== Proximity labeling with HILPDA-TurboID versus cytoplasmic NES-TurboID in human RCC4 clear cell renal carcinoma cells ==

Clear cell renal cell carcinoma cells store large amounts of lipid in cytoplasmic lipid droplets. HILPDA is a small hypoxia-inducible membrane protein that associates with lipid droplets and the endoplasmic reticulum. Here, RCC4 cells stably expressed the biotin ligase TurboID fused to the C terminus of HILPDA, or TurboID carrying a nuclear export signal as a cytoplasmic reference. After biotin labeling, biotinylated proteins were captured on streptavidin and compared between the two baits.

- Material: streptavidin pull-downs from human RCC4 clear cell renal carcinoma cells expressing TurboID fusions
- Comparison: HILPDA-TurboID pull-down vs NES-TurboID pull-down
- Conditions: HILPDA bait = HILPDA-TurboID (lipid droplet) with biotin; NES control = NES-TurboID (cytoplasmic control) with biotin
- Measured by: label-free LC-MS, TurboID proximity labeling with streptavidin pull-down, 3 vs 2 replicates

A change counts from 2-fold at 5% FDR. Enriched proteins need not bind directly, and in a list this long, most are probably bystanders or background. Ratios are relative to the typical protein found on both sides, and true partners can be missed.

Of 2201 proteins tested, 189 were enriched.

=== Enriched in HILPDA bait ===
P4HB (Protein disulfide-isomerase): 49x, q=2e-05; TMTC3 (Protein O-mannosyl-transferase TMTC3): 48x, q=1e-06; ITGA3 (Integrin alpha-3): 42x, q=2e-06; UGGT1 (UDP-glucose:glycoprotein glucosyltransferase 1): 40x, q=4e-07; ESYT1 (Extended synaptotagmin-1): 31x, q=2e-06; VEZT (Vezatin): 26x, q=0.006; PMS1 (PMS1 protein homolog 1): 20x, q=4e-06; TMPO (Lamina-associated polypeptide 2, isoform alpha): 19x, q=4e-07; STIM2 (Stromal interaction molecule 2): 18x, q=0.0004; LEMD3 (Inner nuclear membrane protein Man1): 18x, q=3e-05; SYMPK (Symplekin): 17x, q=5e-06; ITPR3 (Inositol 1,4,5-trisphosphate-gated calcium channel ITPR3): 17x, q=4e-07; ZNF281 (Zinc finger protein 281): 12x, q=2e-06; GANAB (Neutral alpha-glucosidase AB): 12x, q=5e-06; HELLS (Lymphoid-specific helicase): 11x, q=5e-06; RNF121 (E3 ubiquitin ligase RNF121): 11x, q=2e-06; TEX2 (Testis-expressed protein 2): 10x, q=3e-06; DNAJC3 (DnaJ homolog subfamily C member 3): 9.9x, q=4e-05; HMOX2 (Heme oxygenase 2): 9.4x, q=0.001; SART1 (U4/U6.U5 tri-snRNP-associated protein 1): 9.1x, q=0.001; TRIP11 (Thyroid receptor-interacting protein 11): 8.8x, q=0.0001; PRDX4 (Peroxiredoxin-4): 8.8x, q=7e-07; ITGB1 (Integrin beta-1): 8.7x, q=5e-06; RIF1 (Telomere-associated protein RIF1): 8.7x, q=0.0001; STIM1 (Stromal interaction molecule 1): 8.4x, q=4e-06; GPATCH4 (G patch domain-containing protein 4): 8.4x, q=6e-05; TACC1 (Transforming acidic coiled-coil-containing protein 1): 7.6x, q=0.005.
MLH1 (DNA mismatch repair protein Mlh1): 6.5x, q=7e-05; AHCTF1 (Protein ELYS): 6.4x, q=0.007; ERAP2 (Endoplasmic reticulum aminopeptidase 2): 5.8x, q=0.0003; XAB2 (Pre-mRNA-splicing factor SYF1): 5.7x, q=0.001; SUGP2 (SURP and G-patch domain-containing protein 2): 5.7x, q=5e-06; P3H3 (Prolyl 3-hydroxylase 3): 5.6x, q=5e-05; PLAT (Tissue-type plasminogen activator): 5.6x, q=3e-05; ITGA6 (Integrin alpha-6): 5.3x, q=0.0001; RTN4 (Reticulon-4): 5.3x, q=2e-05; MED15 (Mediator of RNA polymerase II transcription subunit 15): 5.1x, q=0.0004; CKAP4 (Cytoskeleton-associated protein 4): 5.1x, q=2e-05; INCENP (Inner centromere protein): 5.1x, q=2e-05; EMD (Emerin): 4.9x, q=2e-06; UBR5 (E3 ubiquitin-protein ligase UBR5): 4.7x, q=0.0002; PXDN (Peroxidasin homolog): 4.6x, q=0.0003; CCN1 (CCN family member 1): 4.4x, q=0.003; MGA (MAX gene-associated protein): 4.3x, q=0.008; ANKLE2 (Ankyrin repeat and LEM domain-containing protein 2): 4.3x, q=3e-05; TP53BP1 (TP53-binding protein 1): 4.3x, q=0.0005; RAB3GAP2 (Rab3 GTPase-activating protein non-catalytic subunit): 4.1x, q=7e-05; SEC16A (Protein transport protein Sec16A): 4x, q=0.003; NDC1 (Nucleoporin NDC1): 3.6x, q=0.002; ERAP1 (Endoplasmic reticulum aminopeptidase 1): 3.6x, q=0.0007; WDHD1 (WD repeat and HMG-box DNA-binding protein 1): 3.6x, q=0.0002; LBR (Delta(14)-sterol reductase LBR): 3.6x, q=0.0001; KTN1 (Kinectin): 3.4x, q=0.0006; ERLIN2 (Erlin-2): 3.4x, q=0.0008.
DIDO1 (Death-inducer obliterator 1): 3.4x, q=0.002; SRP54 (Signal recognition particle subunit SRP54): 3.3x, q=0.0001; SRPRA (Signal recognition particle receptor subunit alpha): 3.3x, q=0.0002; SPAG5 (Sperm-associated antigen 5): 3.3x, q=0.001; SEC22B (Vesicle-trafficking protein SEC22b): 3.2x, q=4e-05; LOXL2 (Lysyl oxidase homolog 2): 3.1x, q=8e-05; MTDH (Protein LYRIC): 3.1x, q=0.0002; ANO6 (Anoctamin-6): 3x, q=0.0003; NOC3L (Nucleolar complex protein 3 homolog): 3x, q=0.009; TOR1AIP1 (Torsin-1A-interacting protein 1): 3x, q=0.002; ESYT2 (Extended synaptotagmin-2): 2.9x, q=8e-05; TMEM209 (Transmembrane protein 209): 2.9x, q=0.003; GLYR1 (Cytokine-like nuclear factor N-PAC): 2.9x, q=0.001; AUP1 (Lipid droplet-regulating VLDL assembly factor AUP1): 2.7x, q=0.0003; NCOR2 (Nuclear receptor corepressor 2): 2.7x, q=0.006; P3H1 (Prolyl 3-hydroxylase 1): 2.6x, q=0.001; SEC23IP (SEC23-interacting protein): 2.6x, q=0.0002; SRPRB (Signal recognition particle receptor subunit beta): 2.6x, q=0.0003; RAB3GAP1 (Rab3 GTPase-activating protein catalytic subunit): 2.6x, q=0.01; SON (Protein SON): 2.6x, q=0.0001; MKI67 (Proliferation marker protein Ki-67): 2.5x, q=0.0003; AMFR (E3 ubiquitin-protein ligase AMFR): 2.5x, q=0.002; SYAP1 (Synapse-associated protein 1): 2.5x, q=0.0001; MRPS9 (Small ribosomal subunit protein uS9m): 2.4x, q=0.02; MTA1 (Metastasis-associated protein MTA1): 2.3x, q=0.01; CNTNAP1 (Contactin-associated protein 1): 2.3x, q=0.03; MB21D2 (Nucleotidyltransferase MB21D2): 2.3x, q=0.01.
ERLIN1 (Erlin-1): 2.3x, q=0.0001; KDM3B (Lysine-specific demethylase 3B): 2.3x, q=0.004; LGALS3BP (Galectin-3-binding protein): 2.2x, q=0.001; IFI16 (Gamma-interferon-inducible protein 16): 2.2x, q=4e-05; MBOAT7 (Membrane-bound acylglycerophosphatidylinositol O-acyltransferase MBOAT7): 2.2x, q=0.0006; TRIM28 (Transcription intermediary factor 1-beta): 2.2x, q=0.001; TPR (Nucleoprotein TPR): 2.2x, q=0.002; WRNIP1 (ATPase WRNIP1): 2.1x, q=0.003; GATAD2B (Transcriptional repressor p66-beta): 2.1x, q=0.001; CCDC47 (PAT complex subunit CCDC47): 2.1x, q=0.0009; SBNO1 (Protein strawberry notch homolog 1): 2.1x, q=0.004; SNRPD2 (Small nuclear ribonucleoprotein Sm D2): 2.1x, q=0.001; LMF2 (Lipase maturation factor 2): 2.1x, q=0.002; CHD1 (Chromodomain-helicase-DNA-binding protein 1): 2.1x, q=0.003; C2CD2 (C2 domain-containing protein 2): 2.1x, q=0.01; GOLGB1 (Golgin subfamily B member 1): 2x, q=0.02; CEBPZ (CCAAT/enhancer-binding protein zeta): 2x, q=0.02; MRPS31 (Small ribosomal subunit protein mS31): 2x, q=0.002.

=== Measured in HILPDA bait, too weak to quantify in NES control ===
HILPDA (Hypoxia-inducible lipid droplet-associated protein): 3/3 replicates; LAMB1 (Laminin subunit beta-1): 3/3 replicates; FKBP7 (Peptidyl-prolyl cis-trans isomerase FKBP7): 3/3 replicates; MIA3 (Transport and Golgi organization protein 1 homolog): 3/3 replicates; LAMB2 (Laminin subunit beta-2): 3/3 replicates; L1CAM (Neural cell adhesion molecule L1): 3/3 replicates; SDF4 (45 kDa calcium-binding protein): 3/3 replicates; PIGO (GPI ethanolamine phosphate transferase 3, catalytic subunit): 3/3 replicates; GRAMD2B (GRAM domain-containing protein 2B): 3/3 replicates; SIL1 (Nucleotide exchange factor SIL1): 3/3 replicates; TEX264 (Testis-expressed protein 264): 3/3 replicates; NUCB1 (Nucleobindin-1): 3/3 replicates; COL18A1 (Collagen alpha-1(XVIII) chain): 3/3 replicates; LDAF1 (Lipid droplet assembly factor 1): 3/3 replicates.
RETREG2 (Reticulophagy regulator 2): 3/3 replicates; OSTC (Oligosaccharyltransferase complex subunit OSTC): 3/3 replicates; IKBIP (Inhibitor of nuclear factor kappa-B kinase-interacting protein): 3/3 replicates; OS9 (Protein OS-9): 3/3 replicates; ANPEP (Aminopeptidase N): 3/3 replicates; MOSPD2 (Motile sperm domain-containing protein 2): 3/3 replicates; P3H2 (Prolyl 3-hydroxylase 2): 3/3 replicates; GAS6 (Growth arrest-specific protein 6): 3/3 replicates; PLIN2 (Perilipin-2): 3/3 replicates; PNPLA2 (Patatin-like phospholipase domain-containing protein 2): 3/3 replicates; TGFB1 (Transforming growth factor beta-1 proprotein): 3/3 replicates; SPCS3 (Signal peptidase complex subunit 3): 3/3 replicates; RCN2 (Reticulocalbin-2): 3/3 replicates; CAMLG (Guided entry of tail-anchored proteins factor CAMLG): 3/3 replicates.
WFS1 (Wolframin): 3/3 replicates; ADAM17 (Disintegrin and metalloproteinase domain-containing protein 17): 3/3 replicates; ZFP91 (E3 ubiquitin-protein ligase ZFP91): 3/3 replicates; CALU (Calumenin): 3/3 replicates; PIGU (GPI-anchor transamidase component PIGU): 3/3 replicates; SNX14 (Sorting nexin-14): 3/3 replicates; SNX19 (Sorting nexin-19): 3/3 replicates; EMC8 (ER membrane protein complex subunit 8): 3/3 replicates; UBXN4 (UBX domain-containing protein 4): 3/3 replicates; APBB2 (Amyloid beta precursor protein binding family B member 2): 3/3 replicates; PURA (Transcriptional activator protein Pur-alpha): 3/3 replicates; UBL4A (Ubiquitin-like protein 4A): 3/3 replicates; HLA-DRB1 (HLA class II histocompatibility antigen, DRB1 beta chain): 3/3 replicates; POFUT1 (GDP-fucose protein O-fucosyltransferase 1): 3/3 replicates.
LRPAP1 (Alpha-2-macroglobulin receptor-associated protein): 3/3 replicates; STX5 (Syntaxin-5): 3/3 replicates; RCN1 (Reticulocalbin-1): 3/3 replicates; TMEM131 (Transmembrane protein 131): 3/3 replicates; CISD2 (CDGSH iron-sulfur domain-containing protein 2): 3/3 replicates; TTC17 (Tetratricopeptide repeat protein 17): 3/3 replicates; PBXIP1 (Pre-B-cell leukemia transcription factor-interacting protein 1): 3/3 replicates; TMCO1 (Calcium load-activated calcium channel): 3/3 replicates; BCAP31 (B-cell receptor-associated protein 31): 3/3 replicates; APP (Amyloid-beta precursor protein): 3/3 replicates; PLXNB2 (Plexin-B2): 3/3 replicates; PCDHB13 (Protocadherin beta-13): 3/3 replicates; VAPB (Vesicle-associated membrane protein-associated protein B/C): 3/3 replicates; LRP1 (Prolow-density lipoprotein receptor-related protein 1): 3/3 replicates.
SF3B6 (Splicing factor 3B subunit 6): 3/3 replicates; BRCA1 (Breast cancer type 1 susceptibility protein): 3/3 replicates; REEP4 (Receptor expression-enhancing protein 4): 3/3 replicates; RTN3 (Reticulon-3): 3/3 replicates; USP33 (Ubiquitin carboxyl-terminal hydrolase 33): 3/3 replicates; SLC30A7 (Zinc transporter 7): 3/3 replicates; POM121 (Nuclear envelope pore membrane protein POM 121): 3/3 replicates; AAR2 (Protein AAR2 homolog): 3/3 replicates; PDZD8 (PDZ domain-containing protein 8): 3/3 replicates; FSTL3 (Follistatin-related protein 3): 3/3 replicates; KMT2A (Histone-lysine N-methyltransferase 2A): 3/3 replicates; IGFBP1 (Insulin-like growth factor-binding protein 1): 3/3 replicates; VAPA (Vesicle-associated membrane protein-associated protein A): 3/3 replicates; FADS1 (Acyl-CoA (8-3)-desaturase): 3/3 replicates.
NOMO2/NOMO3/NOMO1 (BOS complex subunit NOMO2): 3/3 replicates; GNS (N-acetylglucosamine-6-sulfatase): 3/3 replicates; TBC1D10B (TBC1 domain family member 10B): 3/3 replicates; TRPM7 (Transient receptor potential cation channel subfamily M member 7): 3/3 replicates; SUCO (SUN domain-containing ossification factor): 3/3 replicates; EMC7 (Endoplasmic reticulum membrane protein complex subunit 7): 3/3 replicates; MBOAT2 (Membrane-bound glycerophospholipid O-acyltransferase 2): 3/3 replicates; NGLY1 (Peptide-N(4)-(N-acetyl-beta-glucosaminyl)asparagine amidase): 3/3 replicates; ARAP1 (Arf-GAP with Rho-GAP domain, ANK repeat and PH domain-containing protein 1): 3/3 replicates; PNPLA3 (1-acylglycerol-3-phosphate O-acyltransferase PNPLA3): 3/3 replicates; CRIM1 (Cysteine-rich motor neuron 1 protein): 3/3 replicates; VKORC1L1 (Vitamin K epoxide reductase complex subunit 1-like protein 1): 3/3 replicates; WNT5B (Protein Wnt-5b): 3/3 replicates; PSME3 (Proteasome activator complex subunit 3): 3/3 replicates.
SPDL1 (Protein Spindly): 3/3 replicates; SUMF2 (Inactive C-alpha-formylglycine-generating enzyme 2): 3/3 replicates; LRRC8E (Volume-regulated anion channel subunit LRRC8E): 3/3 replicates; ADGRG6 (Adhesion G-protein coupled receptor G6): 3/3 replicates; EI24 (Etoposide-induced protein 2.4 homolog): 3/3 replicates; APLP2 (Amyloid beta precursor like protein 2): 3/3 replicates.

Many of the proteins enriched with the HILPDA bait are endoplasmic reticulum residents, including luminal folding and quality-control enzymes (P4HB, UGGT1, GANAB, DNAJC3, SIL1), ER–plasma membrane contact proteins (ESYT1, STIM1, STIM2) and secretory cargo such as laminins and collagen XVIII. Inner nuclear membrane proteins (LEMD3, EMD) and nuclear factors such as TMPO, MLH1 and HELLS also rise. Because the reference ligase is kept out of the nucleus, nuclear proteins can appear enriched simply by comparison, and the ER-dominated signal may reflect HILPDA's ER pool as well as its lipid droplet pool.